Deoxycytidine kinase (DCK), Equus caballus

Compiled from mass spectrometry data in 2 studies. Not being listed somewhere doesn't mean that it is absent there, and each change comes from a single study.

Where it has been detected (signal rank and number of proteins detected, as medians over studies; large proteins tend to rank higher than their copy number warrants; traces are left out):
- superficial digital flexor tendon [no. 2100 of 4600 (1 study)]
- common digital extensor tendon [no. 2000 of 3800 (1 study)]
- deep digital flexor tendon [no. 2300 of 3900 (1 study)]
- left atrium [no. 2000 of 3100 (1 study)]